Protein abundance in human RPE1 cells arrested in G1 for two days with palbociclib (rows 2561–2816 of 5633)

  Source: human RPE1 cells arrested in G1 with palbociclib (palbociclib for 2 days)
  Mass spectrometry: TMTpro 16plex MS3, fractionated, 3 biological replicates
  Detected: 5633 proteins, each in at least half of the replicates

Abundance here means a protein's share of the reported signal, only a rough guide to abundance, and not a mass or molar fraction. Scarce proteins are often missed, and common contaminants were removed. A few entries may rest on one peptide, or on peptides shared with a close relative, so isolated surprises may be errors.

2561. OBSL1, Obscurin-like protein 1 — 40 ppm
2562. BDH2, Dehydrogenase/reductase SDR family member 6 — 40 ppm
2563. MRPL30, Large ribosomal subunit protein uL30m — 40 ppm
2564. TRAFD1, TRAF-type zinc finger domain-containing protein 1 — 40 ppm
2565. ERGIC2, Endoplasmic reticulum-Golgi intermediate compartment protein 2 — 40 ppm
2566. LSG1, Large subunit GTPase 1 homolog — 40 ppm
2567. TXNRD2, Thioredoxin reductase 2, mitochondrial — 40 ppm
2568. SNF8, Vacuolar-sorting protein SNF8 — 40 ppm
2569. PDPR, Pyruvate dehydrogenase phosphatase regulatory subunit, mitochondrial — 40 ppm
2570. LCLAT1, Lysocardiolipin acyltransferase 1 — 40 ppm
2571. UBE4B, Ubiquitin conjugation factor E4 B — 40 ppm
2572. TCEAL4, Transcription elongation factor A protein-like 4 — 39 ppm
2573. NDUFAF2, NADH dehydrogenase [ubiquinone] 1 alpha subcomplex assembly factor 2 — 39 ppm
2574. ATP8B1, Phospholipid-transporting ATPase IC — 39 ppm
2575. TST, Thiosulfate sulfurtransferase — 39 ppm
2576. UBE2R2, Ubiquitin-conjugating enzyme E2 R2 — 39 ppm
2577. STRN4, Striatin-4 — 39 ppm
2578. SLC39A11, Zinc transporter ZIP11 — 39 ppm
2579. NDUFA12, NADH dehydrogenase [ubiquinone] 1 alpha subcomplex subunit 12 — 39 ppm
2580. LARS2, Leucine--tRNA ligase, mitochondrial — 39 ppm
2581. PPP4R1, Serine/threonine-protein phosphatase 4 regulatory subunit 1 — 39 ppm
2582. PSPH, Phosphoserine phosphatase — 39 ppm
2583. ASPSCR1, Tether containing UBX domain for GLUT4 — 39 ppm
2584. MAD2L1, Mitotic spindle assembly checkpoint protein MAD2A — 39 ppm
2585. GTPBP1, GTP-binding protein 1 — 39 ppm
2586. RB1, Retinoblastoma-associated protein — 39 ppm
2587. RFC5, Replication factor C subunit 5 — 39 ppm
2588. TRIM23, E3 ubiquitin-protein ligase TRIM23 — 39 ppm
2589. MRPS28, Small ribosomal subunit protein bS1m — 39 ppm
2590. NUCB1, Nucleobindin-1 — 39 ppm
2591. RNF114, E3 ubiquitin-protein ligase RNF114 — 39 ppm
2592. EPS8L2, Epidermal growth factor receptor kinase substrate 8-like protein 2 — 39 ppm
2593. HMGB1P1, High mobility group protein B1-like 1 — 39 ppm
2594. BPHL, Serine hydrolase BPHL — 39 ppm
2595. PLCB4, 1-phosphatidylinositol 4,5-bisphosphate phosphodiesterase beta-4 — 39 ppm
2596. ARHGEF6, Rho guanine nucleotide exchange factor 6 — 39 ppm
2597. TRIR, Telomerase RNA component interacting RNase — 39 ppm
2598. FUCA2, Plasma alpha-L-fucosidase — 39 ppm
2599. PPP1R8, Nuclear inhibitor of protein phosphatase 1 — 39 ppm
2600. MRPL51, Large ribosomal subunit protein mL51 — 38 ppm
2601. RALB, Ras-related protein Ral-B — 38 ppm
2602. TLE1, Transducin-like enhancer protein 1 — 38 ppm
2603. BTAF1, TATA-binding protein-associated factor 172 — 38 ppm
2604. CCDC22, Coiled-coil domain-containing protein 22 — 38 ppm
2605. ITGA11, Integrin alpha-11 — 38 ppm
2606. GAA, Lysosomal alpha-glucosidase — 38 ppm
2607. CCDC168, Leucine-rich repeat transmembrane protein CCDC168 — 38 ppm
2608. GRWD1, Glutamate-rich WD repeat-containing protein 1 — 38 ppm
2609. ELOB, Elongin-B — 38 ppm
2610. PTMA, Prothymosin alpha — 38 ppm
2611. POP1, Ribonucleases P/MRP protein subunit POP1 — 38 ppm
2612. TRNT1, CCA tRNA nucleotidyltransferase 1, mitochondrial — 38 ppm
2613. CALCOCO2, Calcium-binding and coiled-coil domain-containing protein 2 — 38 ppm
2614. MYO9B, Unconventional myosin-IXb — 38 ppm
2615. NHP2, H/ACA ribonucleoprotein complex subunit 2 — 38 ppm
2616. COA3, Cytochrome c oxidase assembly factor 3 homolog, mitochondrial — 38 ppm
2617. COG3, Conserved oligomeric Golgi complex subunit 3 — 38 ppm
2618. ITPRID2, Protein ITPRID2 — 38 ppm
2619. PPIL4, Peptidyl-prolyl cis-trans isomerase-like 4 — 38 ppm
2620. PPT1, Palmitoyl-protein thioesterase 1 — 38 ppm
2621. STBD1, Starch-binding domain-containing protein 1 — 38 ppm
2622. TBRG4, FAST kinase domain-containing protein 4 — 38 ppm
2623. MRPS24, Small ribosomal subunit protein uS3m — 38 ppm
2624. MTG1, Mitochondrial ribosome-associated GTPase 1 — 38 ppm
2625. PHLDB2, Pleckstrin homology-like domain family B member 2 — 38 ppm
2626. ANO6, Anoctamin-6 — 37 ppm
2627. RIOK3, Serine/threonine-protein kinase RIO3 — 37 ppm
2628. VPS4A, Vacuolar protein sorting-associated protein 4A — 37 ppm
2629. TRIM21, E3 ubiquitin-protein ligase TRIM21 — 37 ppm
2630. CLCC1, Chloride channel CLIC-like protein 1 — 37 ppm
2631. ARFGEF2, Brefeldin A-inhibited guanine nucleotide-exchange protein 2 — 37 ppm
2632. PNISR, Arginine/serine-rich protein PNISR — 37 ppm
2633. ABCB7, Iron-sulfur clusters transporter ABCB7, mitochondrial — 37 ppm
2634. PQBP1, Polyglutamine-binding protein 1 — 37 ppm
2635. HMGA2, High mobility group protein HMGI-C — 37 ppm
2636. PRRC2B, Protein PRRC2B — 37 ppm
2637. STX18, Syntaxin-18 — 37 ppm
2638. TOM1L2, TOM1-like protein 2 — 37 ppm
2639. NCAPH, Condensin complex subunit 2 — 37 ppm
2640. TBK1, Serine/threonine-protein kinase TBK1 — 37 ppm
2641. RAB13, Ras-related protein Rab-13 — 37 ppm
2642. FXR2, RNA-binding protein FXR2 — 37 ppm
2643. DLG5, Disks large homolog 5 — 37 ppm
2644. WDR5, WD repeat-containing protein 5 — 37 ppm
2645. PANK4, 4'-phosphopantetheine phosphatase — 37 ppm
2646. PREB, Guanine nucleotide-exchange factor SEC12 — 37 ppm
2647. TBC1D4, TBC1 domain family member 4 — 37 ppm
2648. ATE1, Arginyl-tRNA--protein transferase 1 — 37 ppm
2649. TMSB4X, Thymosin beta-4 — 37 ppm
2650. WDR26, WD repeat-containing protein 26 — 37 ppm
2651. HACL1, 2-hydroxyacyl-CoA lyase 1 — 37 ppm
2652. COA7, Cytochrome c oxidase assembly factor 7 — 37 ppm
2653. RBM12B, RNA-binding protein 12B — 37 ppm
2654. CNPY3, Protein canopy homolog 3 — 37 ppm
2655. SCAF4, SR-related and CTD-associated factor 4 — 37 ppm
2656. LYPLAL1, Lysophospholipase-like protein 1 — 37 ppm
2657. TBCC, Tubulin-specific chaperone C — 37 ppm
2658. TCEA1, Transcription elongation factor A protein 1 — 37 ppm
2659. IAH1, Isoamyl acetate-hydrolyzing esterase 1 homolog — 37 ppm
2660. PHAX, Phosphorylated adapter RNA export protein — 37 ppm
2661. IRF2BPL, Probable E3 ubiquitin-protein ligase IRF2BPL — 37 ppm
2662. SLC4A7, Sodium bicarbonate cotransporter 3 — 36 ppm
2663. VAC14, Protein VAC14 homolog — 36 ppm
2664. DHX38, Pre-mRNA-splicing factor ATP-dependent RNA helicase PRP16 — 36 ppm
2665. ASMTL, Probable bifunctional dTTP/UTP pyrophosphatase/methyltransferase protein — 36 ppm
2666. EOGT, EGF domain-specific O-linked N-acetylglucosamine transferase — 36 ppm
2667. NUP188, Nucleoporin NUP188 — 36 ppm
2668. FTL, Ferritin light chain — 36 ppm
2669. BAIAP2, BAR/IMD domain-containing adapter protein 2 — 36 ppm
2670. TECR, Very-long-chain enoyl-CoA reductase — 36 ppm
2671. TOR4A, Torsin-4A — 36 ppm
2672. SNAP29, Synaptosomal-associated protein 29 — 36 ppm
2673. EXOSC2, Exosome complex component RRP4 — 36 ppm
2674. DDAH2, Putative hydrolase DDAH2 — 36 ppm
2675. COPS8, COP9 signalosome complex subunit 8 — 36 ppm
2676. LLPH, Protein LLP homolog — 36 ppm
2677. NMI, N-myc-interactor — 36 ppm
2678. EHD3, EH domain-containing protein 3 — 36 ppm
2679. CNOT3, CCR4-NOT transcription complex subunit 3 — 36 ppm
2680. CPT2, Carnitine O-palmitoyltransferase 2, mitochondrial — 36 ppm
2681. PUS7, Pseudouridylate synthase 7 homolog — 36 ppm
2682. SUGP2, SURP and G-patch domain-containing protein 2 — 36 ppm
2683. PSME3IP1, PSME3-interacting protein — 36 ppm
2684. NOP53, Ribosome biogenesis protein NOP53 — 36 ppm
2685. PDIA5, Protein disulfide-isomerase A5 — 36 ppm
2686. TRA2B, Transformer-2 protein homolog beta — 36 ppm
2687. NTMT1, N-terminal Xaa-Pro-Lys N-methyltransferase 1 — 36 ppm
2688. ARHGAP22, Rho GTPase-activating protein 22 — 36 ppm
2689. MTCL1, Microtubule cross-linking factor 1 — 36 ppm
2690. ITCH, E3 ubiquitin-protein ligase Itchy homolog — 36 ppm
2691. SHOC2, Leucine-rich repeat protein SHOC-2 — 36 ppm
2692. MRPS30, Large ribosomal subunit protein mL65 — 36 ppm
2693. PTRH1, Peptidyl-tRNA hydrolase — 36 ppm
2694. ERGIC3, Endoplasmic reticulum-Golgi intermediate compartment protein 3 — 36 ppm
2695. DDX20, Probable ATP-dependent RNA helicase DDX20 — 36 ppm
2696. AARSD1, Alanyl-tRNA editing protein Aarsd1 — 36 ppm
2697. CD46, Membrane cofactor protein — 36 ppm
2698. UQCR10, Cytochrome b-c1 complex subunit 9 — 35 ppm
2699. PDCD10, Programmed cell death protein 10 — 35 ppm
2700. NADK2, NAD kinase 2, mitochondrial — 35 ppm
2701. LSM14A, Protein LSM14 homolog A — 35 ppm
2702. TMEM14C, Transmembrane protein 14C — 35 ppm
2703. EML3, Echinoderm microtubule-associated protein-like 3 — 35 ppm
2704. SNW1, SNW domain-containing protein 1 — 35 ppm
2705. SLC16A7, Monocarboxylate transporter 2 — 35 ppm
2706. EIF2B2, Translation initiation factor eIF2B subunit beta — 35 ppm
2707. BOP1, Ribosome biogenesis protein BOP1 — 35 ppm
2708. HMGN4, High mobility group nucleosome-binding domain-containing protein 4 — 35 ppm
2709. IRF3, Interferon regulatory factor 3 — 35 ppm
2710. RFK, Riboflavin kinase — 35 ppm
2711. RTF1, RNA polymerase-associated protein RTF1 homolog — 35 ppm
2712. LNPK, Endoplasmic reticulum junction formation protein lunapark — 35 ppm
2713. MID1, E3 ubiquitin-protein ligase Midline-1 — 35 ppm
2714. HSPA2, Heat shock-related 70 kDa protein 2 — 35 ppm
2715. GPX1, Glutathione peroxidase 1 — 35 ppm
2716. LPCAT1, Lysophosphatidylcholine acyltransferase 1 — 35 ppm
2717. SSU72, RNA polymerase II subunit A C-terminal domain phosphatase SSU72 — 35 ppm
2718. SIPA1L3, Signal-induced proliferation-associated 1-like protein 3 — 35 ppm
2719. BASP1, Brain acid soluble protein 1 — 35 ppm
2720. RHOT2, Mitochondrial Rho GTPase 2 — 35 ppm
2721. EXOSC5, Exosome complex component RRP46 — 35 ppm
2722. RTN3, Reticulon-3 — 35 ppm
2723. MRPL16, Large ribosomal subunit protein uL16m — 35 ppm
2724. DYNC2H1, Cytoplasmic dynein 2 heavy chain 1 — 35 ppm
2725. UBE2E1, Ubiquitin-conjugating enzyme E2 E1 — 35 ppm
2726. GLIPR2, Golgi-associated plant pathogenesis-related protein 1 — 35 ppm
2727. FKBP1A, Peptidyl-prolyl cis-trans isomerase FKBP1A — 35 ppm
2728. HSPBP1, Hsp70-binding protein 1 — 35 ppm
2729. ACP2, Lysosomal acid phosphatase — 35 ppm
2730. ATP11C, Phospholipid-transporting ATPase IG — 35 ppm
2731. SMYD3, Histone-lysine N-methyltransferase SMYD3 — 35 ppm
2732. USP24, Ubiquitin carboxyl-terminal hydrolase 24 — 35 ppm
2733. PRPF3, U4/U6 small nuclear ribonucleoprotein Prp3 — 35 ppm
2734. SNAPIN, SNARE-associated protein Snapin — 35 ppm
2735. TMEM87B, Transmembrane protein 87B — 34 ppm
2736. GNPDA2, Glucosamine-6-phosphate deaminase 2 — 34 ppm
2737. PLEKHM2, Pleckstrin homology domain-containing family M member 2 — 34 ppm
2738. GNAI3, Guanine nucleotide-binding protein G(i) subunit alpha-3 — 34 ppm
2739. ADGRV1, Adhesion G-protein coupled receptor V1 — 34 ppm
2740. CASK, Peripheral plasma membrane protein CASK — 34 ppm
2741. PSME4, Proteasome activator complex subunit 4 — 34 ppm
2742. PURB, Transcriptional regulator protein Pur-beta — 34 ppm
2743. KIAA1671, Uncharacterized protein KIAA1671 — 34 ppm
2744. POLR1C, DNA-directed RNA polymerases I and III subunit RPAC1 — 34 ppm
2745. FRYL, Protein furry homolog-like — 34 ppm
2746. SCFD2, Sec1 family domain-containing protein 2 — 34 ppm
2747. MPZL1, Myelin protein zero-like protein 1 — 34 ppm
2748. ATP13A3, Polyamine-transporting ATPase 13A3 — 34 ppm
2749. UBE3C, Ubiquitin-protein ligase E3C — 34 ppm
2750. MOB1B, MOB kinase activator 1B — 34 ppm
2751. GCC2, GRIP and coiled-coil domain-containing protein 2 — 34 ppm
2752. PACSIN3, Protein kinase C and casein kinase substrate in neurons protein 3 — 34 ppm
2753. CWC15, Spliceosome-associated protein CWC15 homolog — 34 ppm
2754. CSTF1, Cleavage stimulation factor subunit 1 — 34 ppm
2755. MGST3, Glutathione S-transferase 3, mitochondrial — 34 ppm
2756. VPS18, Vacuolar protein sorting-associated protein 18 homolog — 34 ppm
2757. ISCU, Iron-sulfur cluster assembly enzyme ISCU — 34 ppm
2758. GIPC2, PDZ domain-containing protein GIPC2 — 34 ppm
2759. RANBP6, Ran-binding protein 6 — 34 ppm
2760. PEX11B, Peroxisomal membrane protein 11B — 34 ppm
2761. DOHH, Deoxyhypusine hydroxylase — 34 ppm
2762. PAK1, Serine/threonine-protein kinase PAK 1 — 34 ppm
2763. C1orf198, Uncharacterized protein C1orf198 — 34 ppm
2764. DLGAP4, Disks large-associated protein 4 — 33 ppm
2765. CDK1, Cyclin-dependent kinase 1 — 33 ppm
2766. RBM27, RNA-binding protein 27 — 33 ppm
2767. UBLCP1, Ubiquitin-like domain-containing CTD phosphatase 1 — 33 ppm
2768. PPP3R1, Calcineurin subunit B type 1 — 33 ppm
2769. SARS2, Serine--tRNA ligase, mitochondrial — 33 ppm
2770. RBBP7, Histone-binding protein RBBP7 — 33 ppm
2771. CCDC93, Coiled-coil domain-containing protein 93 — 33 ppm
2772. SNRPGP15, Putative small nuclear ribonucleoprotein G-like protein 15 — 33 ppm
2773. PSMB6, Proteasome subunit beta type-6 — 33 ppm
2774. SQSTM1, Sequestosome-1 — 33 ppm
2775. ACAP2, Arf-GAP with coiled-coil, ANK repeat and PH domain-containing protein 2 — 33 ppm
2776. EMC7, Endoplasmic reticulum membrane protein complex subunit 7 — 33 ppm
2777. MPI, Mannose-6-phosphate isomerase — 33 ppm
2778. BABAM2, BRISC and BRCA1-A complex member 2 — 33 ppm
2779. RPS27, Small ribosomal subunit protein eS27 — 33 ppm
2780. QDPR, Dihydropteridine reductase — 33 ppm
2781. MFN1, Mitofusin-1 — 33 ppm
2782. SLC25A20, Mitochondrial carnitine/acylcarnitine carrier protein — 33 ppm
2783. NT5C3A, Cytosolic 5'-nucleotidase 3A — 33 ppm
2784. SYNJ2, Synaptojanin-2 — 33 ppm
2785. DCK, Deoxycytidine kinase — 33 ppm
2786. SYNGR2, Synaptogyrin-2 — 33 ppm
2787. EARS2, Nondiscriminating glutamyl-tRNA synthetase EARS2, mitochondrial — 33 ppm
2788. EIF2D, Eukaryotic translation initiation factor 2D — 33 ppm
2789. RBM26, RNA-binding protein 26 — 33 ppm
2790. EDIL3, EGF-like repeat and discoidin I-like domain-containing protein 3 — 33 ppm
2791. RILPL1, RILP-like protein 1 — 33 ppm
2792. MYL6B, Myosin light chain 6B — 33 ppm
2793. FMR1, Fragile X messenger ribonucleoprotein 1 — 33 ppm
2794. MXRA8, Matrix remodeling-associated protein 8 — 33 ppm
2795. SNX17, Sorting nexin-17 — 33 ppm
2796. RBBP9, Serine hydrolase RBBP9 — 33 ppm
2797. PDP1, [Pyruvate dehydrogenase [acetyl-transferring]]-phosphatase 1, mitochondrial — 33 ppm
2798. CENPO, Centromere protein O — 32 ppm
2799. ZC3H18, Zinc finger CCCH domain-containing protein 18 — 32 ppm
2800. HDGFL3, Hepatoma-derived growth factor-related protein 3 — 32 ppm
2801. OSBPL10, Oxysterol-binding protein-related protein 10 — 32 ppm
2802. SLC12A4, Solute carrier family 12 member 4 — 32 ppm
2803. ATRX, Transcriptional regulator ATRX — 32 ppm
2804. PTPRF, Receptor-type tyrosine-protein phosphatase F — 32 ppm
2805. FIBP, Acidic fibroblast growth factor intracellular-binding protein — 32 ppm
2806. ERI3, ERI1 exoribonuclease 3 — 32 ppm
2807. TCAF1, TRPM8 channel-associated factor 1 — 32 ppm
2808. RABL6, Rab-like protein 6 — 32 ppm
2809. TM9SF1, Transmembrane 9 superfamily member 1 — 32 ppm
2810. PELO, Protein pelota homolog — 32 ppm
2811. BOLA2, BolA-like protein 2 — 32 ppm
2812. TMEM126A, Transmembrane protein 126A — 32 ppm
2813. CALCOCO1, Calcium-binding and coiled-coil domain-containing protein 1 — 32 ppm
2814. VPS36, Vacuolar protein-sorting-associated protein 36 — 32 ppm
2815. CNTNAP1, Contactin-associated protein 1 — 32 ppm
2816. TFCP2, Alpha-globin transcription factor CP2 — 32 ppm